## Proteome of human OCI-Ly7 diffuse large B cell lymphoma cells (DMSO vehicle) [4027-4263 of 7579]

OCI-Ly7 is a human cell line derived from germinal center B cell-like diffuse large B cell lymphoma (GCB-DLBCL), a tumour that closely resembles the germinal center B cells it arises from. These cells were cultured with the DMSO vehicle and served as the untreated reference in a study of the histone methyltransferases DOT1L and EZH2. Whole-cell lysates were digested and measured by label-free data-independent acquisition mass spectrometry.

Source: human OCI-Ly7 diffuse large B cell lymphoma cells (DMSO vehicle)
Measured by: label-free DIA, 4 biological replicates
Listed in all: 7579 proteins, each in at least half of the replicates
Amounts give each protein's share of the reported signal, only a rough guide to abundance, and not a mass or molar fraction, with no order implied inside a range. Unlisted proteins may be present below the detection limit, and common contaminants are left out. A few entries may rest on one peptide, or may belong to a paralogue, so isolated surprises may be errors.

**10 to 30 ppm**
AACS, Acetoacetyl-CoA synthetase [Q86V21]
AAK1, AP2-associated protein kinase 1 [Q2M2I8]
ABL1, Tyrosine-protein kinase ABL1 [P00519]
ABT1, Activator of basal transcription 1 [Q9ULW3]
AEBP2, Zinc finger protein AEBP2 [Q6ZN18]
AGPS, Alkyldihydroxyacetonephosphate synthase, peroxisomal [O00116]
AKAP1, A-kinase anchor protein 1, mitochondrial [Q92667]
AKT2, RAC-beta serine/threonine-protein kinase [P31751]
ALOX5, Polyunsaturated fatty acid 5-lipoxygenase [P09917]
ANKRD40, Ankyrin repeat domain-containing protein 40 [Q6AI12]
ANLN, Anillin [Q9NQW6]
AP4M1, AP-4 complex subunit mu-1 [O00189]
APOD, Apolipoprotein D [P05090]
APTX, Aprataxin [Q7Z2E3]
ARAF/BRAF, Serine/threonine-protein kinase A-Raf [P10398]
ARAP1, Arf-GAP with Rho-GAP domain, ANK repeat and PH domain-containing protein 1 [Q96P48]
ARHGAP4, Rho GTPase-activating protein 4 [P98171]
ARHGAP9, Rho GTPase-activating protein 9 [Q9BRR9]
ARK2N, Protein ARK2N [Q96B23]
ARL8A, ADP-ribosylation factor-like protein 8A [Q96BM9]
ARRB2, Beta-arrestin-2 [P32121]
ASCC2, Activating signal cointegrator 1 complex subunit 2 [Q9H1I8]
ATF7/ATF2, Cyclic AMP-dependent transcription factor ATF-7 [P17544]
ATG7, Ubiquitin-like modifier-activating enzyme ATG7 [O95352]
ATP13A1, Endoplasmic reticulum transmembrane helix translocase [Q9HD20]
ATP1A3, Sodium/potassium-transporting ATPase subunit alpha-3 [P13637]
ATP6V1F, V-type proton ATPase subunit F [Q16864]
ATRX, Transcriptional regulator ATRX [P46100]
BABAM2, BRISC and BRCA1-A complex member 2 [Q9NXR7]
BOLA3, BolA-like protein 3 [Q53S33]
BRAP, BRCA1-associated protein [Q7Z569]
BRD8, Bromodomain-containing protein 8 [Q9H0E9]
BRPF1, Peregrin [P55201]
CARD19, Caspase recruitment domain-containing protein 19 [Q96LW7]
CCDC88C, Protein Daple [Q9P219]
CD320, CD320 antigen [Q9NPF0]
CD58, Lymphocyte function-associated antigen 3 [P19256]
CDK5RAP1, Mitochondrial tRNA methylthiotransferase CDK5RAP1 [Q96SZ6]
CDKN2A, Tumor suppressor ARF [Q8N726]
CENPK, Centromere protein K [Q9BS16]
CENPL, Centromere protein L [Q8N0S6]
CEP135, Centrosomal protein of 135 kDa [Q66GS9]
CEP250, Centrosome-associated protein CEP250 [Q9BV73]
CEP78, Centrosomal protein of 78 kDa [Q5JTW2]
CIZ1, Cip1-interacting zinc finger protein [Q9ULV3]
CKAP2L, Cytoskeleton-associated protein 2-like [Q8IYA6]
CLCC1, Chloride channel CLIC-like protein 1 [Q96S66]
COG7, Conserved oligomeric Golgi complex subunit 7 [P83436]
COX17, Cytochrome c oxidase copper chaperone [Q14061]
CUEDC2, CUE domain-containing protein 2 [Q9H467]
CUSTOS, Protein CUSTOS [Q96C57]
DECR2, Peroxisomal 2,4-dienoyl-CoA reductase [(3E)-enoyl-CoA-producing] [Q9NUI1]
DEPTOR, DEP domain-containing mTOR-interacting protein [Q8TB45]
DIAPH2, Protein diaphanous homolog 2 [O60879]
DNAJC12, DnaJ homolog subfamily C member 12 [Q9UKB3]
DOHH, Deoxyhypusine hydroxylase [Q9BU89]
DPAGT1, UDP-N-acetylglucosamine--dolichyl-phosphate N-acetylglucosaminephosphotransferase [Q9H3H5]
DPH5, Diphthine methyl ester synthase [Q9H2P9]
DSN1, Kinetochore-associated protein DSN1 homolog [Q9H410]
EI24, Etoposide-induced protein 2.4 homolog [O14681]
ELMO2, Engulfment and cell motility protein 2 [Q96JJ3]
EMB, Embigin [Q6PCB8]
EPN1, Epsin-1 [Q9Y6I3]
ERCC1, DNA excision repair protein ERCC-1 [P07992]
ERCC6L, DNA excision repair protein ERCC-6-like [Q2NKX8]
ESF1, ESF1 homolog [Q9H501]
EXOC7, Exocyst complex component 7 [Q9UPT5]
FAM111A, Serine protease FAM111A [Q96PZ2]
FAM210A, Protein FAM210A [Q96ND0]
FAM76B, Protein FAM76B [Q5HYJ3]
FCHSD2, F-BAR and double SH3 domains protein 2 [O94868]
FDX2, Ferredoxin-2, mitochondrial [Q6P4F2]
FKBPL, FK506-binding protein-like [Q9UIM3]
FRA10AC1, Protein FRA10AC1 [Q70Z53]
FSD1, Fibronectin type III and SPRY domain-containing protein 1 [Q9BTV5]
GBE1, 1,4-alpha-glucan-branching enzyme [Q04446]
GFM2, Ribosome-releasing factor 2, mitochondrial [Q969S9]
GLRX5, Glutaredoxin-related protein 5, mitochondrial [Q86SX6]
GMIP, GEM-interacting protein [Q9P107]
GPATCH8, G patch domain-containing protein 8 [Q9UKJ3]
H1-2, Histone H1.2 [P16403]
HDGFL3, Hepatoma-derived growth factor-related protein 3 [Q9Y3E1]
HIKESHI, Protein Hikeshi [Q53FT3]
HSF1, Heat shock factor protein 1 [Q00613]
HTT, Huntingtin [P42858]
ITCH, E3 ubiquitin-protein ligase Itchy homolog [Q96J02]
ITM2B, Integral membrane protein 2B [Q9Y287]
KAT7, Histone acetyltransferase KAT7 [O95251]
KDM1B, Lysine-specific histone demethylase 2 [Q8NB78]
KMO, Kynurenine 3-monooxygenase [O15229]
LANCL2, LanC-like protein 2 [Q9NS86]
LDLR, Low-density lipoprotein receptor [P01130]
LETMD1, LETM1 domain-containing protein 1 [Q6P1Q0]
LRIG1, Leucine-rich repeats and immunoglobulin-like domains protein 1 [Q96JA1]
LUC7L, Putative RNA-binding protein Luc7-like 1 [Q9NQ29]
LYRM4, LYR motif-containing protein 4 [Q9HD34]
MAN1B1, Endoplasmic reticulum mannosyl-oligosaccharide 1,2-alpha-mannosidase [Q9UKM7]
MAP3K7, Mitogen-activated protein kinase kinase kinase 7 [O43318]
MASTL, Serine/threonine-protein kinase greatwall [Q96GX5]
MED25, Mediator of RNA polymerase II transcription subunit 25 [Q71SY5]
MED4, Mediator of RNA polymerase II transcription subunit 4 [Q9NPJ6]
MELK, Maternal embryonic leucine zipper kinase [Q14680]
METTL2B, tRNA N(3)-cytidine methyltransferase METTL2B [Q6P1Q9]
MFN2, Mitofusin-2 [O95140]
MIF4GD, MIF4G domain-containing protein [A9UHW6]
MIPEP, Mitochondrial intermediate peptidase [Q99797]
MLF2, Myeloid leukemia factor 2 [Q15773]
MLLT1, Protein ENL [Q03111]
MOB4, MOB-like protein phocein [Q9Y3A3]
MRTFA/MRTFB, Myocardin-related transcription factor A [Q969V6]
MT-ATP8, ATP synthase F(0) complex subunit 8 [P03928]
MTFP1, Mitochondrial fission process protein 1 [Q9UDX5]
MTMR1, Phosphatidylinositol-3-phosphate phosphatase MTMR1 [Q13613]
MTMR4, Phosphatidylinositol-3,5-bisphosphate 3-phosphatase MTMR4 [Q9NYA4]
MTMR6, Phosphatidylinositol-3,5-bisphosphate 3-phosphatase MTMR6 [Q9Y217]
NAA30, N-alpha-acetyltransferase 30 [Q147X3]
NADSYN1, Glutamine-dependent NAD(+) synthetase [Q6IA69]
NARS2, Asparaginyl-tRNA synthetase [Q96I59]
NCKIPSD, NCK-interacting protein with SH3 domain [Q9NZQ3]
NCOR1, Nuclear receptor corepressor 1 [O75376]
NDUFAF7, Protein arginine methyltransferase NDUFAF7, mitochondrial [Q7L592]
NDUFS4, NADH dehydrogenase [ubiquinone] iron-sulfur protein 4, mitochondrial [O43181]
NFAT5, Nuclear factor of activated T-cells 5 [O94916]
NFATC1, Nuclear factor of activated T-cells, cytoplasmic 1 [O95644]
NFKBIA, NF-kappa-B inhibitor alpha [P25963]
NFU1, NFU1 iron-sulfur cluster scaffold homolog, mitochondrial [Q9UMS0]
NMRAL1, NmrA-like family domain-containing protein 1 [Q9HBL8]
NOP9, Nucleolar protein 9 [Q86U38]
NUDT16, U8 snoRNA-decapping enzyme [Q96DE0]
OGT, UDP-N-acetylglucosamine--peptide N-acetylglucosaminyltransferase 110 kDa subunit [O15294]
OPA3, Optic atrophy 3 protein [Q9H6K4]
ORC4, Origin recognition complex subunit 4 [O43929]
OSBPL11, Oxysterol-binding protein-related protein 11 [Q9BXB4]
OTUD4, OTU domain-containing protein 4 [Q01804]
P4HA1, Prolyl 4-hydroxylase subunit alpha-1 [P13674]
PAK4, Serine/threonine-protein kinase PAK 4 [O96013]
PARL, Presenilin-associated rhomboid-like protein, mitochondrial [Q9H300]
PARP10, Protein mono-ADP-ribosyltransferase PARP10 [Q53GL7]
PC, Pyruvate carboxylase, mitochondrial [P11498]
PDCL, Phosducin-like protein [Q13371]
PDE6D, Retinal rod rhodopsin-sensitive cGMP 3',5'-cyclic phosphodiesterase subunit delta [O43924]
PFDN4, Prefoldin subunit 4 [Q9NQP4]
PIGG, GPI ethanolamine phosphate transferase 2, catalytic subunit [Q5H8A4]
PIGK, GPI-anchor transamidase [Q92643]
POFUT1, GDP-fucose protein O-fucosyltransferase 1 [Q9H488]
POLB, DNA polymerase beta [P06746]
POLR3A, DNA-directed RNA polymerase III subunit RPC1 [O14802]
PPP2R5E, Serine/threonine-protein phosphatase 2A 56 kDa regulatory subunit epsilon isoform [Q16537]
PRAG1, Inactive tyrosine-protein kinase PRAG1 [Q86YV5]
PRKD2, Serine/threonine-protein kinase D2 [Q9BZL6]
PRKD3, Serine/threonine-protein kinase D3 [O94806]
PSD4, PH and SEC7 domain-containing protein 4 [Q8NDX1]
PUM2, Pumilio homolog 2 [Q8TB72]
PUS1, Pseudouridylate synthase 1 homolog [Q9Y606]
PUS7L, Pseudouridylate synthase PUS7L [Q9H0K6]
RAB39B, Ras-related protein Rab-39B [Q96DA2]
RABL3, Rab-like protein 3 [Q5HYI8]
RAD1, Cell cycle checkpoint protein RAD1 [O60671]
RAD54L, DNA repair and recombination protein RAD54-like [Q92698]
RBM19, Probable RNA-binding protein 19 [Q9Y4C8]
RBM45, RNA-binding protein 45 [Q8IUH3]
RGS14, Regulator of G-protein signaling 14 [O43566]
RIOK2, Serine/threonine-protein kinase RIO2 [Q9BVS4]
RIOK3, Serine/threonine-protein kinase RIO3 [O14730]
RNF14, E3 ubiquitin-protein ligase RNF14 [Q9UBS8]
RNF31, E3 ubiquitin-protein ligase RNF31 [Q96EP0]
RPP38, Ribonuclease P protein subunit p38 [P78345]
RPS19BP1, Active regulator of SIRT1 [Q86WX3]
RPS6KB1, Ribosomal protein S6 kinase beta-1 [P23443]
RRAGC, Ras-related GTP-binding protein C [Q9HB90]
RRP36/ING2, Ribosomal RNA processing protein 36 homolog [Q96EU6]
SBNO1, Protein strawberry notch homolog 1 [A3KN83]
SC5D, Lathosterol oxidase [O75845]
SCYL1, N-terminal kinase-like protein [Q96KG9]
SEC24A, Protein transport protein Sec24A [O95486]
SENP1, Sentrin-specific protease 1 [Q9P0U3]
SFXN2, Sideroflexin-2 [Q96NB2]
SH3BP1/BARGIN, SH3 domain-binding protein 1 [Q9Y3L3]
SLC15A4, Solute carrier family 15 member 4 [Q8N697]
SLC25A15, Mitochondrial ornithine transporter 1 [Q9Y619]
SLC38A2, Sodium-coupled neutral amino acid symporter 2 [Q96QD8]
SLC39A8, Metal cation symporter ZIP8 [Q9C0K1]
SLC7A6, Y+L amino acid transporter 2 [Q92536]
SLC7A6OS, Probable RNA polymerase II nuclear localization protein SLC7A6OS [Q96CW6]
SMG1, Serine/threonine-protein kinase SMG1 [Q96Q15]
SMIM12, Small integral membrane protein 12 [Q96EX1]
SOX2, Transcription factor SOX-2 [P48431]
SPDL1, Protein Spindly [Q96EA4]
SPG21, Maspardin [Q9NZD8]
SPOUT1, 28S rRNA (uridine-N(3))-methyltransferase [Q5T280]
SRA1, Steroid receptor RNA activator 1 [Q9HD15]
SRBD1, S1 RNA-binding domain-containing protein 1 [Q8N5C6]
SRCAP, Helicase SRCAP [Q6ZRS2]
STRIP1, Striatin-interacting protein 1 [Q5VSL9]
STXBP3, Syntaxin-binding protein 3 [O00186]
SURF1, Surfeit locus protein 1 [Q15526]
TAF10, Transcription initiation factor TFIID subunit 10 [Q12962]
TAF5, Transcription initiation factor TFIID subunit 5 [Q15542]
TASOR, Protein TASOR [Q9UK61]
TDRKH, Tudor and KH domain-containing protein [Q9Y2W6]
TEC, Tyrosine-protein kinase Tec [P42680]
TGOLN2, Trans-Golgi network integral membrane protein 2 [O43493]
TGS1, Trimethylguanosine synthase [Q96RS0]
TMEM102, Transmembrane protein 102 [Q8N9M5]
TMEM126B, Complex I assembly factor TMEM126B, mitochondrial [Q8IUX1]
TMEM14C, Transmembrane protein 14C [Q9P0S9]
TMEM161A, Transmembrane protein 161A [Q9NX61]
TMUB1, Transmembrane and ubiquitin-like domain-containing protein 1 [Q9BVT8]
TRAPPC13, Trafficking protein particle complex subunit 13 [A5PLN9]
TRAPPC6B, Trafficking protein particle complex subunit 6B [Q86SZ2]
TRIM21, E3 ubiquitin-protein ligase TRIM21 [P19474]
TRIM33, E3 ubiquitin-protein ligase TRIM33 [Q9UPN9]
TRIM56, E3 ubiquitin-protein ligase TRIM56 [Q9BRZ2]
TRMT13, tRNA:m(4)X modification enzyme TRM13 homolog [Q9NUP7]
TROAP, Tastin [Q12815]
TSEN2, tRNA-splicing endonuclease subunit Sen2 [Q8NCE0]
TSG101, Tumor susceptibility gene 101 protein [Q99816]
TTI2, TELO2-interacting protein 2 [Q6NXR4]
TXNL4B, Thioredoxin-like protein 4B [Q9NX01]
UBL7, Ubiquitin-like protein 7 [Q96S82]
UBXN4, UBX domain-containing protein 4 [Q92575]
UCKL1, Uridine-cytidine kinase-like 1 [Q9NWZ5]
UNG, Uracil-DNA glycosylase [P13051]
URB1, Nucleolar pre-ribosomal-associated protein 1 [O60287]
USP1, Ubiquitin carboxyl-terminal hydrolase 1 [O94782]
USP3, Ubiquitin carboxyl-terminal hydrolase 3 [Q9Y6I4]
WASHC3, WASH complex subunit 3 [Q9Y3C0]
WDR55, WD repeat-containing protein 55 [Q9H6Y2]
WDR6, tRNA (34-2'-O)-methyltransferase regulator WDR6 [Q9NNW5]
YIPF4, Protein YIPF4 [Q9BSR8]
ZCCHC3, Zinc finger CCHC domain-containing protein 3 [Q9NUD5]
ZNF121, Zinc finger protein 121 [P58317]
ZNF318, Zinc finger protein 318 [Q5VUA4]
ZNF525/ZNF813, Zinc finger protein 525 [Q8N782]
ZNFX1, NFX1-type zinc finger-containing protein 1 [Q9P2E3]
ZNHIT3, Zinc finger HIT domain-containing protein 3 [Q15649]
ZSCAN25, Zinc finger and SCAN domain-containing protein 25 [Q6NSZ9]